# PE P-18:0_18:1

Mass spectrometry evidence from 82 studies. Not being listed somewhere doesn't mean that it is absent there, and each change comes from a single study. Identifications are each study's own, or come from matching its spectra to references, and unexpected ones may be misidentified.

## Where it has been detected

* blood plasma (Homo sapiens): 17 studies
* blood plasma (Mus musculus): 5 studies
* liver (Mus musculus): 4 studies
* heart (Mus musculus): 3 studies
* brain (Mus musculus): 3 studies
* blood serum (Mus musculus): 3 studies
* HEK293 cells (Homo sapiens): 2 studies
* blood serum (Homo sapiens): 2 studies
* iPSC-derived microglia (Homo sapiens): 2 studies
* ear skin (Mus musculus): 2 studies
* right ventricle (Ovis aries): 2 studies
* right ventricle (Rattus norvegicus): 2 studies
* skeletal muscle (Bos taurus): 1 study
* blood plasma (Canis lupus familiaris): 1 study
* MDCK cells (Canis lupus familiaris): 1 study
* skeletal muscle (Danio rerio): 1 study
* whole body (Haemonchus contortus): 1 study
* dried blood spots (Homo sapiens): 1 study
* liver (Homo sapiens): 1 study
* dedifferentiated liposarcoma cells (Homo sapiens): 1 study
* breast milk (Homo sapiens): 1 study
* superior frontal grey matter (Homo sapiens): 1 study
* superior frontal white matter (Homo sapiens): 1 study
* superior parietal grey matter (Homo sapiens): 1 study
* superior parietal white matter (Homo sapiens): 1 study
* fallopian tube epithelial cells (Homo sapiens): 1 study
* ovarian cancer cells (Homo sapiens): 1 study
* A375 cells (Homo sapiens): 1 study
* hippocampus (Homo sapiens): 1 study
* umbilical cord blood plasma (Homo sapiens): 1 study
* HCT116 spheroids (Homo sapiens): 1 study
* HT-29 spheroids (Homo sapiens): 1 study
* aortic valve (Homo sapiens): 1 study
* U2OS cells (Homo sapiens): 1 study
* MCF-7 cells (Homo sapiens): 1 study
* T-47D cells (Homo sapiens): 1 study
* A549 cells (Homo sapiens): 1 study
* HAP1 cells (Homo sapiens): 1 study
* Hep3B cells (Homo sapiens): 1 study
* dorsolateral prefrontal cortex (Homo sapiens): 1 study
* HT-1080 cells (Homo sapiens): 1 study
* adipocyte spheroids (Homo sapiens): 1 study
* microglia (Homo sapiens): 1 study
* C2C12 cells (Mus musculus): 1 study
* adrenal gland (Mus musculus): 1 study
* brown adipose tissue (Mus musculus): 1 study
* eye (Mus musculus): 1 study
* kidney (Mus musculus): 1 study
* skeletal muscle (Mus musculus): 1 study
* small intestine (Mus musculus): 1 study
* testis (Mus musculus): 1 study
* white adipose tissue (Mus musculus): 1 study
* feces (Mus musculus): 1 study
* optic nerve (Mus musculus): 1 study
* bone marrow-derived macrophages (Mus musculus): 1 study
* spleen B cells (Mus musculus): 1 study
* embryonic fibroblasts (Mus musculus): 1 study
* cultured kidney cells (Mus musculus): 1 study
* colon mucosa (Mus musculus): 1 study
* inguinal adipose tissue (Mus musculus): 1 study
* perigonadal adipose tissue (Mus musculus): 1 study
* lung (Mus musculus): 1 study
* stomach contents (Mus musculus): 1 study
* proximal small intestine contents (Mus musculus): 1 study
* mid small intestine contents (Mus musculus): 1 study
* distal small intestine contents (Mus musculus): 1 study
* colon contents (Mus musculus): 1 study
* heart ventricle (Mus musculus): 1 study
* mPDAC1 cells (Mus musculus): 1 study
* pancreatic tumor cancer cells (Mus musculus): 1 study
* pancreatic cancer cells (Mus musculus): 1 study
* gastrocnemius muscle (Mus musculus): 1 study
* microglia (Mus musculus): 1 study
* cortex (Mus musculus): 1 study
* spleen (Myotis lucifugus): 1 study
* spleen (Myotis lucifugus with Pseudogymnoascus destructans): 1 study
* white adipose tissue (Myotis lucifugus): 1 study
* blood plasma (Rattus norvegicus): 1 study

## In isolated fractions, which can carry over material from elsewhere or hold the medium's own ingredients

* skeletal muscle, mitochondria (Homo sapiens): 1 study
* heart, mitochondria (Mus musculus): 1 study
* kidney cortex, mitochondria (Rattus norvegicus): 1 study

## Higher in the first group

* doxycycline vs no doxycycline, full-length NRF2 construct, in human A549 lung cancer cells with doxycycline-inducible NRF2 shRNA and rescue construct: 1.7-fold (n=4)
* full-length NRF2 vs luciferase construct, both with doxycycline, in human A549 lung cancer cells with doxycycline-inducible NRF2 shRNA and rescue construct: 1.7-fold (n=4)
* Crohn disease vs non-IBD controls, in serum of adult people: 1.6-fold (n=20)
* offspring high-fat diet vs control diet, mothers on control diet, in serum of adult male C57BL/6J mice: 1.7-fold (n=7)
* TLR2 ligand (48 h) vs untreated, in bone marrow-derived macrophages from male C57BL/6J mice: 2.2-fold (n=4)
* TLR4 ligand (48 h) vs untreated, in bone marrow-derived macrophages from male C57BL/6J mice: 1.7-fold (n=4)
* TLR7 ligand (48 h) vs untreated, in bone marrow-derived macrophages from male C57BL/6J mice: 3.8-fold (n=4)
* TLR9 ligand (48 h) vs untreated, in bone marrow-derived macrophages from male C57BL/6J mice: 3.7-fold (n=4)
* TLR7 ligand (24 h) vs untreated, in bone marrow-derived macrophages differentiated in culture from C57BL/6J mice: 1.5-fold (n=4)
* TLR2 ligand (48 h) vs untreated, in bone marrow-derived macrophages differentiated in culture from C57BL/6J mice: 2.4-fold (n=4)
* TLR4 ligand (48 h) vs untreated, in bone marrow-derived macrophages differentiated in culture from C57BL/6J mice: 1.6-fold (n=4)
* TLR7 ligand (48 h) vs untreated, in bone marrow-derived macrophages differentiated in culture from C57BL/6J mice: 3-fold (n=4)
* TLR9 ligand (48 h) vs untreated, in bone marrow-derived macrophages differentiated in culture from C57BL/6J mice: 2.6-fold (n=4)
* TLR2 ligand (48 h) vs untreated, wild type, in bone marrow-derived macrophages from C57BL/6J mice: 2.1-fold (n=4)
* TLR4 ligand (48 h) vs untreated, wild type, in bone marrow-derived macrophages from C57BL/6J mice: 1.6-fold (n=4)
* TLR2 ligand (48 h) vs untreated, TRIF knockout, in bone marrow-derived macrophages from C57BL/6J mice: 1.9-fold (n=4)
* TLR3 ligand (48 h) vs untreated, TRIF knockout, in bone marrow-derived macrophages from C57BL/6J mice: 1.5-fold (n=4)
* TLR4 ligand (48 h) vs untreated, TRIF knockout, in bone marrow-derived macrophages from C57BL/6J mice: 1.9-fold (n=3)
* TLR2 ligand (48 h) vs untreated, in bone marrow-derived macrophages from C57BL/6J mice: 1.9-fold (n=4)
* TLR4 ligand (48 h) vs untreated, in bone marrow-derived macrophages from C57BL/6J mice: 1.6-fold (n=4)
* TLR7 ligand (48 h) vs untreated, in bone marrow-derived macrophages from C57BL/6J mice: 2.2-fold (n=4)
* TLR9 ligand (48 h) vs untreated, in bone marrow-derived macrophages from C57BL/6J mice: 2-fold (n=4)
* TLR4 ligand vs untreated, in bone marrow-derived macrophages from C57BL/6J mice, wild-type: 2-fold (n=4)
* TLR4 ligand vs untreated, in IFNAR knockout cells, in bone marrow-derived macrophages from C57BL/6J mice, IFNAR knockout: 1.7-fold (n=4)
* alkylglycerol diet vs standard chow, in dilated cardiomyopathy, in ventricles of 26-week-old female mice: 2.8-fold (n=7)
* alkylglycerol diet vs standard chow, in dilated cardiomyopathy, in ventricles of 26-week-old male mice: 2.3-fold (n=8)
* chronic 10% CCl4 vs olive oil control, in liver of adult male mice: 1.5-fold (n=6)
* acute 1% CCl4 vs olive oil control, in liver of adult male mice: 1.8-fold (n=6)
* acute 5% CCl4 vs olive oil control, in liver of adult male mice: 1.9-fold (n=6)
* lipid-depleted vs lipid-replete serum, in RPMI, in KrasG12D; Trp53-null mouse pancreatic ductal adenocarcinoma cells (mPDAC1) cultured in RPMI-1640: 5.6-fold (n=3)
* lipid-depleted vs lipid-replete serum, in TIFM, in KrasG12D; Trp53-null mouse pancreatic ductal adenocarcinoma cells (mPDAC1) cultured in TIFM: 2.7-fold (n=3)
* palbociclib (200 nM, 7 days) vs DMSO, in human T-47D breast cancer cells: 1.6-fold (n=4)
* Fads2 knockout vs wild type, in testis of 8-10 week old male C57BL/6J mice: 2.8-fold (n=3)

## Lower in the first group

* calcific vs mildly diseased section, in tricuspid aortic valve tissue from female patients with fibro-calcific aortic valve disease: 1.8-fold (n=6)
* calcific vs mildly diseased section, in bicuspid aortic valve tissue from male patients with fibro-calcific aortic valve disease: 1.8-fold (n=4)
* 4-day vegetarian diet vs habitual omnivorous diet, in blood plasma of healthy omnivorous adult women: 1.5-fold (n=35)
* alkylglycerol diet vs standard chow, in dilated cardiomyopathy, in blood plasma of 26-week-old female mice: 1.5-fold (n=7)
* alkylglycerol diet vs standard chow, in non-transgenic mice, in blood plasma of 26-week-old female mice: 1.8-fold (n=11)
* pancreatic cancer vs healthy, in human blood plasma: 2.5-fold (n=104)
* sepsis-induced indirect (extrapulmonary) ARDS vs healthy controls, in serum of adult people: 2.5-fold (n=30)
* sepsis-induced direct (pulmonary) ARDS vs healthy controls, in serum of adult people: 2.9-fold (n=30)
* GBA1 E326K variant vs wild type, in human iPSC-derived microglia-like cells (iMG): 2.1-fold (n=3)
* giredestrant (7 days) vs DMSO, in human MCF-7 breast cancer cells: 1.7-fold (n=4)
* giredestrant (14 days) vs DMSO, in human MCF-7 breast cancer cells: 1.9-fold (n=4)
* giredestrant plus palbociclib (7 days) vs DMSO, in human MCF-7 breast cancer cells: 1.6-fold (n=4)
* newborn (day of birth) vs near-term fetus (gestational day 142), in right ventricle heart tissue of near-term fetal and newborn sheep: 1.9-fold (n=7)